Title: Metabolites identified in large intestine lumen contents of young mice

Contents of the large intestine lumen were collected from young mice, extracted with ethanol and analysed by untargeted liquid chromatography–tandem mass spectrometry. Compounds were named by matching fragment spectra against public spectral libraries, so only a small subset of the metabolites present can be named. The large intestine holds the densest microbial community of the gut, so many of its metabolites are made or modified by bacteria.

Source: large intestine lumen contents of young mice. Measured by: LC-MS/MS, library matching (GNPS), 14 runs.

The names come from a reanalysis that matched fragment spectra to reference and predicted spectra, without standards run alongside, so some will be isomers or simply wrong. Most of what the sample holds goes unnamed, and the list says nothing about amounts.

* CAR 2:0 [seen in 14 of 14 runs]
* Pantothenic acid [seen in 13 of 14 runs]
* Riboflavin [seen in 9 of 14 runs]
* Arginine [seen in 7 of 14 runs]
* Methionine [seen in 6 of 14 runs]
* Tyrosyl-proline [seen in 6 of 14 runs]
* N6-Threonylcarbamoyladenosine [seen in 4 of 14 runs]
* Thr-Phe [seen in 4 of 14 runs]
* Tyrosine [seen in 4 of 14 runs]
* Cholic acid [seen in 3 of 14 runs]
* N1-Acetylspermidine [seen in 3 of 14 runs]
* N6-Succinyladenosine [seen in 3 of 14 runs]
* Trp-Gly [seen in 3 of 14 runs]
* Glutamic acid [seen in 2 of 14 runs]
* Valylproline [seen in 2 of 14 runs]

Alongside acetylcarnitine and B vitamins, the list includes cholic acid, a primary bile acid secreted by the liver that gut bacteria convert into secondary bile acids. Modified nucleosides such as N6-threonylcarbamoyladenosine, a tRNA modification, and the polyamine derivative N1-acetylspermidine were also detected.